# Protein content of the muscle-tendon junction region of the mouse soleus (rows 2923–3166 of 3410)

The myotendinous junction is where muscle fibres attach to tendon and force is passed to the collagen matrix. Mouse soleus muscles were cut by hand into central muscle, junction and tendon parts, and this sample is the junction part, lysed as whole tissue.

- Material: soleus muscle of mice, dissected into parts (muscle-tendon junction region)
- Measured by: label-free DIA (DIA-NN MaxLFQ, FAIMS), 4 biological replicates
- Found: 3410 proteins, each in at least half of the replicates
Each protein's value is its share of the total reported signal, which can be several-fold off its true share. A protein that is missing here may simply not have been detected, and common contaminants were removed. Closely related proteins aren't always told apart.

Enpp4 (Bis(5'-adenosyl)-triphosphatase enpp4): 5.3 ppm; Vps13a (Intermembrane lipid transfer protein VPS13A): 5.3 ppm, found in 3 of 4; Dhx30 (ATP-dependent RNA helicase DHX30): 5.3 ppm, found in 3 of 4; Golga5 (Golgin subfamily A member 5): 5.2 ppm; Yy1 (Transcriptional repressor protein YY1): 5.2 ppm, found in 3 of 4; Ppp6r2 (Serine/threonine-protein phosphatase 6 regulatory subunit 2): 5.2 ppm; Tbcd (Tubulin-specific chaperone D): 5.2 ppm; Fmr1 (Fragile X messenger ribonucleoprotein 1): 5.2 ppm; Q6PIU9 (Uncharacterized protein FLJ45252 homolog): 5.2 ppm; Mat2b (Methionine adenosyltransferase 2 subunit beta): 5.1 ppm, found in 3 of 4; Psmb6 (Proteasome subunit beta type-6): 5.1 ppm, found in 2 of 4; Nup58 (Nucleoporin p58/p45): 5.1 ppm, found in 3 of 4; Echdc1 (Ethylmalonyl-CoA decarboxylase): 5.1 ppm, found in 3 of 4; Thumpd3 (tRNA (guanine(6)-N(2))-methyltransferase THUMP3): 5.1 ppm, found in 3 of 4; Mipep (Mitochondrial intermediate peptidase): 5.1 ppm, found in 3 of 4; Polr2i (DNA-directed RNA polymerase II subunit RPB9): 5.1 ppm; Stx2 (Syntaxin-2): 5.1 ppm, found in 3 of 4; Cfi (Complement factor I): 5.1 ppm, found in 3 of 4; Nucb2 (Nucleobindin-2): 5.1 ppm; Exosc8 (Exosome complex component RRP43): 5.1 ppm; Plcd1 (1-phosphatidylinositol 4,5-bisphosphate phosphodiesterase delta-1): 5.1 ppm; Gba1 (Lysosomal acid glucosylceramidase): 5 ppm, found in 2 of 4; Ythdc1 (YTH domain-containing protein 1): 5 ppm; Dnajc1 (DnaJ homolog subfamily C member 1): 5 ppm; Pepd (Xaa-Pro dipeptidase): 5 ppm; Stat1 (Signal transducer and activator of transcription 1): 5 ppm; Ubtf (Nucleolar transcription factor 1): 5 ppm.
Pir (Pirin): 5 ppm; Rai14 (Ankycorbin): 5 ppm; Drap1 (Dr1-associated corepressor): 5 ppm; Prpf4 (U4/U6 small nuclear ribonucleoprotein Prp4): 5 ppm; Tbc1d5 (TBC1 domain family member 5): 5 ppm, found in 3 of 4; Cbx5 (Chromobox protein homolog 5): 5 ppm; Itgb5 (Integrin beta-5): 5 ppm; Pex11b (Peroxisomal membrane protein 11B): 5 ppm; Ifi211 (Interferon-activable protein 211): 5 ppm; Stau1 (Double-stranded RNA-binding protein Staufen homolog 1): 4.9 ppm; Tmed2 (Transmembrane emp24 domain-containing protein 2): 4.9 ppm; Vps26b (Vacuolar protein sorting-associated protein 26B): 4.9 ppm; Plbd2 (Putative phospholipase B-like 2): 4.9 ppm; Homer3 (Homer protein homolog 3): 4.8 ppm, found in 3 of 4; Pygl (Glycogen phosphorylase, liver form): 4.8 ppm, found in 3 of 4; Son (Protein SON): 4.8 ppm; Lyrm2 (LYR motif-containing protein 2): 4.8 ppm; Wasf2 (Actin-binding protein WASF2): 4.7 ppm, found in 2 of 4; Gbp2 (Guanylate-binding protein 2): 4.7 ppm; Ebna1bp2 (Probable rRNA-processing protein EBP2): 4.7 ppm; Hdac1 (Histone deacetylase 1): 4.7 ppm; Ppp2r2d (Serine/threonine-protein phosphatase 2A 55 kDa regulatory subunit B delta isoform): 4.6 ppm, found in 3 of 4; Fbp2 (Fructose-1,6-bisphosphatase isozyme 2): 4.6 ppm, found in 2 of 4; Sh3kbp1 (SH3 domain-containing kinase-binding protein 1): 4.6 ppm; Atp5if1 (ATPase inhibitor, mitochondrial): 4.6 ppm, found in 3 of 4; Rp2 (Protein XRP2): 4.6 ppm, found in 3 of 4; Psmg2 (Proteasome assembly chaperone 2): 4.6 ppm, found in 3 of 4.
C5 (Complement C5): 4.6 ppm, found in 3 of 4; Mbl2 (Mannose-binding protein C): 4.6 ppm; Usp28 (Ubiquitin carboxyl-terminal hydrolase 28): 4.6 ppm; Niban2 (Protein Niban 2): 4.6 ppm, found in 3 of 4; Ssc5d (Soluble scavenger receptor cysteine-rich domain-containing protein SSC5D): 4.6 ppm, found in 3 of 4; Ehhadh (Peroxisomal bifunctional enzyme): 4.5 ppm, found in 2 of 4; Tgfb1 (Transforming growth factor beta-1 proprotein): 4.5 ppm, found in 2 of 4; Kif21b (Kinesin-like protein KIF21B): 4.5 ppm, found in 3 of 4; Eloa (Elongin-A): 4.5 ppm; Mthfd2 (Bifunctional methylenetetrahydrofolate dehydrogenase/cyclohydrolase, mitochondrial): 4.5 ppm, found in 3 of 4; Gapvd1 (GTPase-activating protein and VPS9 domain-containing protein 1): 4.5 ppm, found in 3 of 4; Otulin (Ubiquitin thioesterase otulin): 4.4 ppm, found in 2 of 4; Zc3hc1 (Zinc finger C3HC-type protein 1): 4.4 ppm, found in 3 of 4; Ik (Protein Red): 4.4 ppm; Ptpn23 (Tyrosine-protein phosphatase non-receptor type 23): 4.4 ppm, found in 3 of 4; Slc9a1 (Sodium/hydrogen exchanger 1): 4.4 ppm; Lxn (Latexin): 4.4 ppm, found in 2 of 4; Pon3 (Serum paraoxonase/lactonase 3): 4.4 ppm; Pon2 (Serum paraoxonase/arylesterase 2): 4.4 ppm; Umps (Uridine 5'-monophosphate synthase): 4.3 ppm, found in 3 of 4; Mrpl46 (Large ribosomal subunit protein mL46): 4.3 ppm; Birc6 (Dual E2 ubiquitin-conjugating enzyme/E3 ubiquitin-protein ligase BIRC6): 4.3 ppm; Arf5 (ADP-ribosylation factor 5): 4.3 ppm, found in 3 of 4; Tom1 (Target of Myb1 membrane trafficking protein): 4.3 ppm; Ttc38 (Tetratricopeptide repeat protein 38): 4.3 ppm; Tgfb1i1 (Transforming growth factor beta-1-induced transcript 1 protein): 4.3 ppm; Stx6 (Syntaxin-6): 4.3 ppm.
Xrcc6 (X-ray repair cross-complementing protein 6): 4.2 ppm; Vps33b (Vacuolar protein sorting-associated protein 33B): 4.2 ppm, found in 3 of 4; Fkbp8 (Peptidyl-prolyl cis-trans isomerase FKBP8): 4.2 ppm, found in 2 of 4; Trim25 (E3 ubiquitin/ISG15 ligase TRIM25): 4.2 ppm, found in 3 of 4; Pamr1 (Inactive serine protease PAMR1): 4.2 ppm, found in 3 of 4; Nxf1 (Nuclear RNA export factor 1): 4.2 ppm, found in 3 of 4; Septin4 (Septin-4): 4.2 ppm, found in 2 of 4; Ascc3 (Activating signal cointegrator 1 complex subunit 3): 4.2 ppm; Samd4a (Protein Smaug homolog 1): 4.2 ppm; Fam114a1 (Protein Noxp20): 4.2 ppm, found in 2 of 4; Ttc7b (Tetratricopeptide repeat protein 7B): 4.2 ppm, found in 3 of 4; Ccdc51 (Mitochondrial potassium channel): 4.2 ppm, found in 3 of 4; Mphosph6 (M-phase phosphoprotein 6): 4.2 ppm; Pnpla7 (Patatin-like phospholipase domain-containing protein 7): 4.2 ppm, found in 2 of 4; Rad50 (DNA repair protein RAD50): 4.1 ppm, found in 3 of 4; Filip1l (Filamin A-interacting protein 1-like): 4.1 ppm; Cyp2e1 (Cytochrome P450 2E1): 4.1 ppm, found in 3 of 4; Abcb10 (ATP-binding cassette sub-family B member 10, mitochondrial): 4.1 ppm; Aldh3b2 (Aldehyde dehydrogenase family 3 member B2): 4.1 ppm, found in 2 of 4; Adi1 (Acireductone dioxygenase): 4.1 ppm, found in 2 of 4; Abcc1 (Multidrug resistance-associated protein 1): 4.1 ppm, found in 3 of 4; Aldh16a1 (Aldehyde dehydrogenase family 16 member A1): 4.1 ppm, found in 2 of 4; Pes1 (Pescadillo homolog): 4.1 ppm; Lgmn (Legumain): 4.1 ppm, found in 2 of 4; Cilk1 (Serine/threonine-protein kinase ICK): 4.1 ppm, found in 3 of 4; Pik3c3 (Phosphatidylinositol 3-kinase catalytic subunit type 3): 4 ppm; Dus3l (tRNA-dihydrouridine(47) synthase [NAD(P)(+)]-like): 4 ppm.
Plvap (Plasmalemma vesicle-associated protein): 4 ppm, found in 2 of 4; Pex5 (Peroxisomal targeting signal 1 receptor): 4 ppm, found in 3 of 4; Dock1 (Dedicator of cytokinesis protein 1): 4 ppm, found in 3 of 4; Crtap (Cartilage-associated protein): 4 ppm; Sec11a (Signal peptidase complex catalytic subunit SEC11A): 4 ppm; Golph3 (Golgi phosphoprotein 3): 4 ppm, found in 2 of 4; Apoa2 (Apolipoprotein A-II): 4 ppm; Ikbip (Inhibitor of nuclear factor kappa-B kinase-interacting protein): 4 ppm, found in 3 of 4; Gcat (2-amino-3-ketobutyrate coenzyme A ligase, mitochondrial): 3.9 ppm, found in 2 of 4; Pnpo (Pyridoxine-5'-phosphate oxidase): 3.9 ppm, found in 3 of 4; Mtrex (Exosome RNA helicase MTR4): 3.9 ppm; Cd109 (CD109 antigen): 3.9 ppm, found in 3 of 4; Dhx15 (ATP-dependent RNA helicase DHX15): 3.9 ppm, found in 2 of 4; Zeb2 (Zinc finger E-box-binding homeobox 2): 3.9 ppm, found in 3 of 4; Mycbp2 (E3 ubiquitin-protein ligase MYCBP2): 3.9 ppm, found in 3 of 4; Usp19 (Ubiquitin carboxyl-terminal hydrolase 19): 3.9 ppm, found in 2 of 4; Map2k1 (Dual specificity mitogen-activated protein kinase kinase 1): 3.9 ppm, found in 3 of 4; Mrtfb (Myocardin-related transcription factor B): 3.9 ppm, found in 3 of 4; Dnajb6 (DnaJ homolog subfamily B member 6): 3.8 ppm; Tbk1 (Serine/threonine-protein kinase TBK1): 3.8 ppm, found in 3 of 4; Rpf2 (Ribosome production factor 2 homolog): 3.8 ppm; S100b (Protein S100-B): 3.8 ppm, found in 3 of 4; Uap1 (UDP-N-acetylhexosamine pyrophosphorylase): 3.8 ppm, found in 2 of 4; Ksr1 (Kinase suppressor of Ras 1): 3.8 ppm, found in 3 of 4; Sec16a (Protein transport protein Sec16A): 3.8 ppm; C1qa (Complement C1q subcomponent subunit A): 3.8 ppm, found in 2 of 4; Bmal1 (Basic helix-loop-helix ARNT-like protein 1): 3.7 ppm.
Dyrk1a (Dual specificity tyrosine-phosphorylation-regulated kinase 1A): 3.7 ppm, found in 3 of 4; Ero1a (ERO1-like protein alpha): 3.7 ppm; Slc12a2 (Solute carrier family 12 member 2): 3.7 ppm, found in 2 of 4; Sparcl1 (SPARC-like protein 1): 3.7 ppm; Lyar (Cell growth-regulating nucleolar protein): 3.7 ppm, found in 3 of 4; Maged1 (Melanoma-associated antigen D1): 3.7 ppm, found in 3 of 4; Gtpbp4 (GTP-binding protein 4): 3.7 ppm, found in 3 of 4; Cdk9 (Cyclin-dependent kinase 9): 3.7 ppm, found in 3 of 4; Pde12 (2',5'-phosphodiesterase 12): 3.7 ppm; Pds5a (Sister chromatid cohesion protein PDS5 homolog A): 3.7 ppm; Prkar2b (cAMP-dependent protein kinase type II-beta regulatory subunit): 3.6 ppm, found in 2 of 4; Pkn1 (Serine/threonine-protein kinase N1): 3.6 ppm, found in 3 of 4; Spon1 (Spondin-1): 3.6 ppm, found in 3 of 4; Atp6v0d1 (V-type proton ATPase subunit d 1): 3.6 ppm, found in 2 of 4; Nae1 (NEDD8-activating enzyme E1 regulatory subunit): 3.6 ppm, found in 2 of 4; Sf3b5 (Splicing factor 3B subunit 5): 3.6 ppm, found in 3 of 4; Vps39 (Vam6/Vps39-like protein): 3.6 ppm, found in 3 of 4; Bckdk (Branched-chain alpha-ketoacid dehydrogenase kinase): 3.6 ppm; Acp5 (Tartrate-resistant acid phosphatase type 5): 3.5 ppm, found in 2 of 4; Frg1 (Protein FRG1): 3.5 ppm, found in 3 of 4; Agps (Alkyldihydroxyacetonephosphate synthase, peroxisomal): 3.5 ppm; Trim16 (Tripartite motif-containing protein 16): 3.5 ppm; Os9 (Protein OS-9): 3.5 ppm, found in 3 of 4; Ngly1 (Peptide-N(4)-(N-acetyl-beta-glucosaminyl)asparagine amidase): 3.5 ppm, found in 3 of 4; Supt16h (FACT complex subunit SPT16): 3.5 ppm, found in 3 of 4; Trappc3 (Trafficking protein particle complex subunit 3): 3.5 ppm, found in 3 of 4; Gga3 (ADP-ribosylation factor-binding protein GGA3): 3.5 ppm.
Smap2 (Stromal membrane-associated protein 2): 3.5 ppm, found in 2 of 4; Thoc1 (THO complex subunit 1): 3.5 ppm, found in 2 of 4; Nagk (N-acetyl-D-glucosamine kinase): 3.5 ppm, found in 3 of 4; Tmem87a (Transmembrane protein 87A): 3.5 ppm; Phgdh (D-3-phosphoglycerate dehydrogenase): 3.5 ppm; Ppie (Peptidyl-prolyl cis-trans isomerase E): 3.5 ppm; Triobp (TRIO and F-actin-binding protein): 3.5 ppm, found in 3 of 4; Cpne1 (Copine-1): 3.4 ppm, found in 3 of 4; Ano6 (Anoctamin-6): 3.4 ppm, found in 3 of 4; Arf6 (ADP-ribosylation factor 6): 3.4 ppm, found in 3 of 4; Golim4 (Golgi integral membrane protein 4): 3.4 ppm; Fbln7 (Fibulin-7): 3.4 ppm, found in 2 of 4; Rab28 (Ras-related protein Rab-28): 3.4 ppm; Mtmr6 (Phosphatidylinositol-3,5-bisphosphate 3-phosphatase MTMR6): 3.4 ppm; Sumo3 (Small ubiquitin-related modifier 3): 3.4 ppm, found in 2 of 4; Hacl1 (2-hydroxyacyl-CoA lyase 1): 3.3 ppm; Grwd1 (Glutamate-rich WD repeat-containing protein 1): 3.3 ppm, found in 2 of 4; Gtf2i (General transcription factor II-I): 3.3 ppm; Arf4 (ADP-ribosylation factor 4): 3.3 ppm, found in 2 of 4; Nup107 (Nuclear pore complex protein Nup107): 3.3 ppm, found in 3 of 4; Ccdc50 (Coiled-coil domain-containing protein 50): 3.3 ppm, found in 3 of 4; Pde4d (3',5'-cyclic-AMP phosphodiesterase 4D): 3.3 ppm; Dnajc2 (DnaJ homolog subfamily C member 2): 3.3 ppm, found in 3 of 4; Mob1b/Mob1a (MOB kinase activator 1B): 3.3 ppm, found in 2 of 4; S100a9 (Protein S100-A9): 3.3 ppm, found in 3 of 4; Cfdp1 (Craniofacial development protein 1): 3.3 ppm, found in 3 of 4; Phlda3 (Pleckstrin homology-like domain family A member 3): 3.3 ppm, found in 3 of 4.
Enpep (Glutamyl aminopeptidase): 3.3 ppm, found in 2 of 4; Grb14 (Growth factor receptor-bound protein 14): 3.3 ppm, found in 2 of 4; Gns (N-acetylglucosamine-6-sulfatase): 3.2 ppm, found in 2 of 4; Ctcf (Transcriptional repressor CTCF): 3.2 ppm, found in 2 of 4; Uckl1 (Uridine-cytidine kinase-like 1): 3.2 ppm, found in 2 of 4; Rbm15 (RNA-binding protein 15): 3.2 ppm, found in 3 of 4; Uck1 (Uridine-cytidine kinase 1): 3.2 ppm, found in 2 of 4; Mpdz (Multiple PDZ domain protein): 3.2 ppm; Nbr1 (Next to BRCA1 gene 1 protein): 3.2 ppm, found in 3 of 4; Colec12 (Collectin-12): 3.2 ppm, found in 2 of 4; Arhgef10l (Rho guanine nucleotide exchange factor 10-like protein): 3.2 ppm; Trappc11 (Trafficking protein particle complex subunit 11): 3.2 ppm; Epb41l1 (Band 4.1-like protein 1): 3.2 ppm, found in 3 of 4; Snrpd3 (Small nuclear ribonucleoprotein Sm D3): 3.2 ppm; Prpf3 (U4/U6 small nuclear ribonucleoprotein Prp3): 3.2 ppm, found in 2 of 4; Znf638 (Zinc finger protein 638): 3.1 ppm; Eno2 (Gamma-enolase): 3.1 ppm, found in 2 of 4; Gon4l (GON-4-like protein): 3.1 ppm; Ppfibp1 (Liprin-beta-1): 3.1 ppm, found in 3 of 4; Pik3r4 (Phosphoinositide 3-kinase regulatory subunit 4): 3.1 ppm; Ddx3y (ATP-dependent RNA helicase DDX3Y): 3.1 ppm, found in 2 of 4; Cps1 (Carbamoyl-phosphate synthase [ammonia], mitochondrial): 3.1 ppm, found in 2 of 4; Cadm3 (Cell adhesion molecule 3): 3 ppm; Eif3m (Eukaryotic translation initiation factor 3 subunit M): 3 ppm; Ipo7 (Importin-7): 3 ppm; Smndc1 (Survival of motor neuron-related-splicing factor 30): 3 ppm, found in 2 of 4; Klhl31 (Kelch-like protein 31): 3 ppm, found in 3 of 4.
Fcho2 (F-BAR domain only protein 2): 3 ppm; Cc2d1a (Coiled-coil and C2 domain-containing protein 1A): 3 ppm, found in 3 of 4; Manba (Beta-mannosidase): 3 ppm, found in 3 of 4; Erlec1 (Endoplasmic reticulum lectin 1): 2.9 ppm, found in 3 of 4; Rwdd1 (RWD domain-containing protein 1): 2.9 ppm; Rab5b (Ras-related protein Rab-5B): 2.9 ppm; Rpl22l1 (Ribosomal protein eL22-like 1): 2.9 ppm; Dnajc16 (DnaJ homolog subfamily C member 16): 2.9 ppm; Fhip2a (FHF complex subunit HOOK interacting protein 2A): 2.9 ppm, found in 2 of 4; Spcs2 (Signal peptidase complex subunit 2): 2.9 ppm, found in 2 of 4; Stk3 (Serine/threonine-protein kinase 3): 2.9 ppm; Vangl2 (Vang-like protein 2): 2.9 ppm, found in 2 of 4; Hnrnpll (Heterogeneous nuclear ribonucleoprotein L-like): 2.9 ppm, found in 3 of 4; Igfbp7 (Insulin-like growth factor-binding protein 7): 2.9 ppm, found in 3 of 4; Ces1f (Carboxylesterase 1F): 2.8 ppm, found in 2 of 4; Csnk2a2 (Casein kinase II subunit alpha'): 2.8 ppm, found in 2 of 4; Snx4 (Sorting nexin-4): 2.8 ppm, found in 3 of 4; Cnnm3 (Metal transporter CNNM3): 2.8 ppm, found in 2 of 4; Itgb2 (Integrin beta-2): 2.8 ppm; Mocs1 (Molybdenum cofactor biosynthesis protein 1): 2.8 ppm, found in 2 of 4; Prpf31 (U4/U6 small nuclear ribonucleoprotein Prp31): 2.8 ppm, found in 2 of 4; Nip7 (60S ribosome subunit biogenesis protein NIP7 homolog): 2.8 ppm, found in 2 of 4; Ctsa (Lysosomal protective protein): 2.8 ppm; Elmod2 (ELMO domain-containing protein 2): 2.7 ppm, found in 2 of 4; Ccz1 (Vacuolar fusion protein CCZ1 homolog): 2.7 ppm; Bcas1 (Breast carcinoma-amplified sequence 1 homolog): 2.7 ppm, found in 2 of 4; Ipo9 (Importin-9): 2.7 ppm, found in 2 of 4.
Cep131 (Centrosomal protein of 131 kDa): 2.7 ppm, found in 3 of 4.